Annexin A3 (Anxa3) in Mus musculus [O35639] (entries 1 to 249 of 498)

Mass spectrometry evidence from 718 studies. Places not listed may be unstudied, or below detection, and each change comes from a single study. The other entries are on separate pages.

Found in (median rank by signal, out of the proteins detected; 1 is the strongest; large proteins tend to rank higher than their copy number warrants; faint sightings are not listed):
- small cell lung cancer cells  no. 21 of 5700 (1 study)
- microglia  no. 34 of 5600 (10 studies, middle half 24 to 55)
- LM3 cells  no. 45 of 5800 (1 study)
- iKras PDAC cells  no. 46 of 5100 (1 study)
- cortical GFP-negative cells  no. 42 of 3900 (2 studies, 38 to 47)
- bEnd.3 cells  no. 50 of 5300 (2 studies, 32 to 69)
- cultured microglia  no. 60 of 7000 (1 study)
- AML12 cells  no. 46 of 4100 (3 studies, 35 to 68)
- pancreatic cancer cells  no. 62 of 7100 (1 study)
- reprogrammed hepatocytes  no. 51 of 3800 (1 study)
- C2C12 cells  no. 58 of 4900 (3 studies, 37 to 150)
- GT1-7 cells  no. 52 of 3700 (1 study)
- type II pneumocytes  no. 36 of 1600 (1 study)
- calvarial osteoblasts  no. 67 of 4800 (1 study)
- lung adenocarcinoma cells  no. 77 of 5500 (1 study)
- glomeruli  no. 100 of 9700 (1 study)
- MPC3 cells  no. 53 of 2500 (1 study)
- forebrain  no. 93 of 7600 (1 study)
- podocytes  no. 80 of 5500 (2 studies, 9 to 150)
- CT26 cells  no. 50 of 2100 (1 study)
- pericytes  no. 84 of 5000 (1 study)
- lung  no. 86 of 5000 (22 studies, middle half 48 to 120)
- kidney medullary cells  no. 82 of 4200 (1 study)
- C2C12 myoblasts  no. 55 of 1700 (1 study)
- C2C12 myotubes  no. 82 of 3700 (4 studies, 58 to 350)
- hepatoma cells  no. 130 of 8600 (1 study)
- lung endothelial cells  no. 42 of 900 (1 study)
- lung neutrophils  no. 92 of 4000 (2 studies, 86 to 99)
- mIMCD-3 cells  no. 100 of 5100 (2 studies, 90 to 120)
- pancreatic cancer organoids  no. 110 of 5100 (1 study)
- lung tumor-derived cells  no. 64 of 1800 (1 study)
- peritoneal macrophages  no. 120 of 6800 (1 study)
- CLU177 cells  no. 100 of 4100 (1 study)
- peritoneal exudate cells  no. 110 of 4700 (1 study)
- cortical astrocytes  no. 100 of 3900 (2 studies, 50 to 150)
- lung fibroblasts  no. 140 of 7100 (1 study)
- mammary tumor cells  no. 94 of 2800 (2 studies, 22 to 160)
- Hoxb8-derived neutrophils  no. 120 of 3900 (1 study)
- forearm bone  no. 160 of 6400 (1 study)
- bone marrow neutrophils  no. 120 of 3700 (4 studies, 51 to 180)
- pelvis  no. 160 of 6100 (1 study)
- calvaria  no. 140 of 4600 (1 study)
- nucleus pulposus  no. 140 of 4300 (1 study)
- AML cells  no. 160 of 5600 (1 study)
- tenocytes  no. 180 of 6200 (1 study)
- renal proximal tubule cells  no. 100 of 2000 (1 study)
- glomerular endothelial cells  no. 140 of 4000 (1 study)
- subcutaneous white adipose tissue  no. 180 of 6100 (3 studies, 170 to 200)
- MEF cells  no. 170 of 5100 (1 study)
- macrophages  no. 180 of 5500 (2 studies, 170 to 190)
- preosteoclasts  no. 180 of 5600 (1 study)
- alveolar type 2 cells  no. 160 of 3700 (1 study)
- Hepa 1-6 cells  no. 210 of 6100 (2 studies, 120 to 290)
- large intestine  no. 230 of 7300 (1 study)
- monocytic MDSCs  no. 120 of 1900 (1 study)
- skeletal muscle endothelial cells  no. 77 of 810 (1 study)
- NIH-3T3 cells  no. 180 of 4100 (10 studies, middle half 120 to 260)
- cortico-hippocampal neurons  no. 170 of 3800 (1 study)
- dorsal root ganglion macrophages  no. 130 of 1900 (1 study)
- lens fiber cells  no. 140 of 2300 (1 study)
- kidney glomerulus  no. 280 of 8800 (1 study)
- peripheral nerve  no. 160 of 2900 (1 study)
- embryonic fibroblasts  no. 210 of 4800 (26 studies, middle half 150 to 310)
- blood myeloid cells  no. 240 of 6000 (1 study)
- pancreatic ductal adenocarcinoma xenograft (Homo sapiens with Mus musculus)  no. 160 of 2800 (1 study)
- distal colon  no. 240 of 6000 (1 study)
- KPK cells  no. 200 of 3700 (1 study)
- spinal cord macrophages  no. 320 of 8400 (1 study)
- myeloid-derived suppressor cells  no. 65 of 340 (1 study)
- blood basophils  no. 220 of 3700 (1 study)
- pulmonary artery smooth muscle cells  no. 170 of 2200 (1 study)
- brain endothelial cells  no. 200 of 3100 (7 studies, 22 to 410)
- gonadal adipose tissue  no. 290 of 6400 (1 study)
- epididymal white adipose tissue  no. 250 of 4800 (5 studies, 210 to 390)
- immortalized macrophages  no. 220 of 3400 (2 studies, 200 to 240)
- liver sinusoidal endothelial cells  no. 320 of 6500 (1 study)
- synovial fluid  no. 180 of 2000 (1 study)
- granulosa cells  no. 230 of 3200 (1 study)
- sciatic nerve  no. 300 of 5500 (6 studies, 150 to 870)
- Hoxb8-derived macrophages  no. 290 of 5100 (2 studies, 190 to 390)
- thoracic aorta  no. 270 of 4400 (2 studies, 230 to 310)
- heart endothelial cells  no. 120 of 820 (1 study)
- visceral adipose tissue  no. 320 of 6300 (2 studies, 230 to 410)
- aorta  no. 220 of 2800 (6 studies, 170 to 280)
- glomerulus  no. 270 of 4200 (5 studies, 120 to 370)
- RIL-175 cells  no. 180 of 1900 (1 study)
- BV-2 cells  no. 330 of 6000 (5 studies, 190 to 940)
- superior mesenteric artery  no. 210 of 2400 (1 study)
- liver endothelial cells  no. 270 of 4100 (1 study)
- trachea  no. 160 of 1300 (1 study)
- lung tumor  no. 310 of 5000 (2 studies, 160 to 460)
- subcutaneous adipose tissue  no. 350 of 6200 (2 studies, 190 to 510)
- kidney abscess (Mus musculus with Staphylococcus aureus)  no. 210 of 2100 (1 study)
- gonadal white adipose tissue  no. 150 of 1000 (1 study)
- primary myoblasts  no. 320 of 5000 (2 studies, 310 to 340)
- colon (Mus musculus with Citrobacter rodentium)  no. 320 of 4700 (1 study)
- IMG microglial cells  no. 410 of 7700 (2 studies, 390 to 430)
- Pfa1 cells  no. 300 of 4100 (1 study)
- blood progenitor cells  no. 430 of 8300 (1 study)
- BMA3.1A7 cells  no. 350 of 5500 (1 study)
- inhibitory forebrain neurons  no. 290 of 3800 (1 study)
- skin fibroblasts  no. 350 of 5400 (1 study)
- bronchoalveolar lavage fluid  no. 160 of 1100 (3 studies, 92 to 260)
- gonadal white adipocytes  no. 420 of 7600 (1 study)
- LLC cells  no. 360 of 5500 (1 study)
- peritoneal mast cells  no. 340 of 4700 (1 study)
- fibroblasts  no. 390 of 6400 (2 studies, 360 to 420)
- bone marrow myeloid cells  no. 86 of 300 (1 study)
- femur  no. 300 of 3700 (2 studies, 140 to 470)
- MH22a cells  no. 400 of 6300 (1 study)
- bone marrow-derived macrophages  no. 300 of 3600 (13 studies, middle half 230 to 360)
- immortalized bone marrow-derived macrophages  no. 330 of 4400 (5 studies, 280 to 830)
- J774A.1 cells (Mus musculus with Mycobacterium smegmatis)  no. 99 of 390 (1 study)
- bone marrow  no. 260 of 2600 (5 studies, 74 to 580)
- bone marrow inflammatory monocytes  no. 420 of 6700 (1 study)
- Pfa1 embryonic fibroblasts  no. 230 of 1900 (1 study)
- cerebral microvessels  no. 260 of 2300 (1 study)
- lymph node fibroblastic reticular cells  no. 300 of 2800 (1 study)
- aortic root  no. 290 of 2400 (1 study)
- bone marrow-derived dendritic cells (Mus musculus with Murine coronavirus)  no. 290 of 2600 (1 study)
- bone marrow-derived macrophages (Mus musculus with Mycobacterium avium)  no. 270 of 2100 (1 study)
- bone marrow-derived dendritic cells  no. 320 of 2900 (2 studies, 280 to 350)
- colon  no. 340 of 3300 (12 studies, middle half 210 to 510)
- adipose tissue  no. 500 of 6500 (1 study)
- urinary catheter (Mus musculus with Enterococcus faecalis)  no. 77 of 140 (1 study)
- diaphragm  no. 520 of 6100 (1 study)
- bone marrow monocytes  no. 430 of 4100 (1 study)
- N9 microglia  no. 540 of 6300 (1 study)
- hepatocellular carcinoma tumor  no. 220 of 1100 (1 study)
- middle cerebral artery  no. 230 of 1100 (1 study)
- colonic mucus  no. 270 of 1500 (1 study)
- EpH4 cells  no. 300 of 1800 (1 study)
- J774A.1 cells  no. 400 of 3200 (2 studies, 260 to 540)
- aortic arch  no. 320 of 1900 (2 studies, 200 to 440)
- small mesenteric artery  no. 250 of 1100 (1 study)
- proximal colon  no. 580 of 5900 (1 study)
- stomach  no. 660 of 7700 (3 studies, 250 to 690)
- abscess interface (Mus musculus with Staphylococcus aureus)  no. 370 of 2200 (1 study)
- Hoxb8 progenitor cells  no. 550 of 4800 (1 study)
- splenic red pulp macrophages  no. 640 of 6400 (1 study)
- spleen  no. 640 of 6100 (13 studies, middle half 400 to 960)
- E0771 cells  no. 640 of 6000 (1 study)
- alveolar macrophages  no. 550 of 4000 (1 study)
- 3T3-L1 adipocytes  no. 470 of 3000 (1 study)
- kidney (Mus musculus with Mouse kidney parvovirus)  no. 420 of 2100 (1 study)
- colon epithelial cells  no. 690 of 4700 (5 studies, 22 to 1300)
- KP-1 cells  no. 610 of 3600 (1 study)
- feces (microbial community with Mus musculus)  no. 270 of 720 (2 studies, 190 to 360)
- left ventricle  no. 700 of 4700 (6 studies, 350 to 960)
- liver-recruited macrophages  no. 700 of 4600 (1 study)
- circle of Willis  no. 680 of 4000 (1 study)
- ovary  no. 900 of 6900 (2 studies, 530 to 1300)
- seminal vesicle  no. 260 of 560 (1 study)
- right ventricle  no. 760 of 4800 (4 studies, 350 to 1100)
- Hoxb8-FL cells  no. 570 of 2600 (1 study)
- cortical cultures (Mus musculus with Human alphaherpesvirus 1)  no. 720 of 4100 (1 study)
- colon enterocytes  no. 440 of 1500 (1 study)
- cortical cultures  no. 740 of 4200 (1 study)
- rectus femoris muscle  no. 600 of 2700 (1 study)
- cortical projection neurons  no. 440 of 1400 (1 study)
- RAW264.7 cells  no. 720 of 3800 (6 studies, 97 to 1100)
- astrocytes  no. 960 of 6800 (2 studies, 96 to 1800)
- cardiomyocytes  no. 730 of 3900 (2 studies, 420 to 1000)
- intestinal crypts  no. 720 of 3800 (2 studies, 520 to 920)
- muscle  no. 690 of 3500 (1 study)
- sublingual gland  no. 740 of 3900 (1 study)
- muscle-tendon junction  no. 700 of 3400 (1 study)
- small intestine  no. 960 of 6000 (2 studies, 660 to 1300)
- prostate  no. 690 of 3100 (2 studies, 640 to 750)
- colon epithelium (Mus musculus with Citrobacter rodentium)  no. 1000 of 6300 (1 study)
- midbrain  no. 900 of 5100 (1 study)
- dorsal root ganglion  no. 1100 of 7900 (3 studies, 960 to 2600)
- soleus muscle  no. 840 of 4200 (7 studies, 510 to 1100)
- back skin dermis  no. 570 of 1900 (1 study)
- saliva  no. 700 of 2700 (1 study)
- heart  no. 800 of 3400 (33 studies, middle half 710 to 950)
- cardiac outflow tract  no. 1100 of 6200 (1 study)
- jejunum  no. 1000 of 5400 (3 studies, 360 to 1100)
- heart left ventricle  no. 740 of 2900 (7 studies, 580 to 1000)
- kidney  no. 1000 of 5100 (26 studies, middle half 840 to 1300)
- fetal liver HSPCs  no. 870 of 3800 (1 study)
- hematopoietic progenitor cells  no. 1200 of 6600 (1 study)
- brown adipose tissue  no. 910 of 3800 (12 studies, middle half 740 to 1100)
- TtT/GF cells  no. 660 of 2000 (1 study)
- intestinal dendritic cells  no. 370 of 580 (1 study)
- pancreas  no. 1300 of 7000 (3 studies, 970 to 1600)
- thalamus  no. 1400 of 8800 (1 study)
- intestinal epithelial cells  no. 1300 of 7300 (1 study)
- submandibular gland  no. 980 of 3900 (1 study)
- gastruloids  no. 1200 of 5500 (1 study)
- skeletal muscle  no. 950 of 3500 (14 studies, middle half 800 to 1100)
- left atrium  no. 1200 of 5300 (2 studies, 700 to 1600)
- pancreatic islets  no. 1300 of 5900 (5 studies, 630 to 2400)
- ileum  no. 1300 of 6100 (1 study)
- mesangial cells  no. 980 of 3500 (1 study)
- skin  no. 870 of 2700 (3 studies, 730 to 1800)
- sperm  no. 1100 of 4200 (3 studies, 520 to 1400)
- right atrium  no. 1300 of 5500 (2 studies, 780 to 1700)
- cecum  no. 1100 of 4200 (1 study)
- paw skin  no. 1400 of 6900 (2 studies, 1400 to 1500)
- posterior presomitic mesoderm  no. 1500 of 7400 (1 study)
- gastric epithelial cells  no. 1200 of 4400 (1 study)
- nucleus accumbens  no. 1300 of 5400 (1 study)
- intestine  no. 1400 of 6000 (4 studies, 1100 to 1600)
- tear fluid  no. 660 of 1300 (2 studies, 650 to 670)
- somites  no. 1600 of 7500 (1 study)
- tendon  no. 1000 of 3000 (2 studies, 400 to 1600)
- primary hepatocytes  no. 1300 of 4900 (2 studies)
- prefrontal cortex  no. 1500 of 6200 (3 studies, 950 to 1800)
- tibialis anterior muscle  no. 930 of 2400 (2 studies, 570 to 1300)
- gastrocnemius muscle  no. 1100 of 3400 (5 studies, 710 to 1200)
- muscle stem cells  no. 1500 of 5900 (2 studies, 800 to 2100)
- anterior presomitic mesoderm  no. 1700 of 7500 (1 study)
- cecal submucosal edema  no. 880 of 2100 (1 study)
- extensor digitorum longus muscle  no. 1100 of 3400 (2 studies, 900 to 1400)
- intestinal organoids  no. 1300 of 4600 (3 studies, 400 to 2300)
- forepaw  no. 1200 of 3500 (1 study)
- hypothalamus  no. 1600 of 6200 (6 studies, 770 to 2100)
- thymus  no. 1800 of 7900 (2 studies, 1200 to 2400)
- cortex  no. 1500 of 5400 (2 studies, 480 to 2500)
- lineage-negative bone marrow cells  no. 1300 of 4000 (1 study)
- flexor digitorum brevis muscle  no. 870 of 1700 (1 study)
- quadriceps muscle  no. 1400 of 4000 (3 studies, 990 to 1500)
- cornea  no. 720 of 1100 (1 study)
- RAW264.7 cells (Mus musculus with Streptococcus suis)  no. 1200 of 2800 (1 study)
- feces  no. 690 of 990 (1 study)
- kidney cortex  no. 920 of 1700 (2 studies, 790 to 1100)
- neuroblastoma tumor  no. 2000 of 8200 (2 studies, 1200 to 2900)
- cochlea  no. 810 of 1300 (1 study)
- brain  no. 1700 of 5400 (39 studies, middle half 1300 to 1900)
- morula  no. 1300 of 3300 (1 study)
- spinal cord  no. 1400 of 3500 (3 studies, 1100 to 1700)
- hippocampus  no. 1700 of 4900 (30 studies, middle half 1500 to 2000)
- heart infarct border zone  no. 1300 of 2900 (1 study)
- LSK hematopoietic stem and progenitor cells  no. 950 of 1500 (1 study)
- liver  no. 1700 of 5100 (76 studies, middle half 1400 to 2200)
- ML-1 cells  no. 2100 of 7000 (1 study)
- cortical thymic epithelial cells  no. 1300 of 2900 (1 study)
- cerebrospinal fluid  no. 1100 of 2000 (2 studies, 800 to 1400)
- leukemia stem cells  no. 1900 of 6100 (2 studies, 180 to 3700)
- cerebellum  no. 2000 of 6000 (7 studies, 1600 to 2700)
- ear dermis  no. 1100 of 2000 (1 study)
- primary neurons  no. 1800 of 5000 (2 studies, 180 to 3500)
- cecal contents (microbial community with Mus musculus)  no. 1100 of 1800 (1 study)
- testis  no. 1900 of 5200 (9 studies, middle half 1200 to 2400)
- embryo head  no. 2300 of 7400 (1 study)
- cerebral cortex  no. 2200 of 6300 (11 studies, middle half 1800 to 2600)
- Ba/F3 cells  no. 1900 of 4900 (1 study)
- skeletal muscle fibers  no. 1200 of 1800 (1 study)